== CLU1 Clustered mitochondria protein homolog in Candida albicans ==

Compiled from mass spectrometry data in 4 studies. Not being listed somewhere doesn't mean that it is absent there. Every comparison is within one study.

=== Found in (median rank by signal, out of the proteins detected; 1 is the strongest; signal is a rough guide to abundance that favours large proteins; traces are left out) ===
- cultured cells | rank 460 of 3600 (3 studies, 410 to 530)
- bone marrow-derived macrophages (Mus musculus with Candida albicans) | rank 1600 of 9300 (1 study)

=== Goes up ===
- Candida albicans SC5314 cells; Spider medium vs YNB minimal medium: 1.9x (n=4)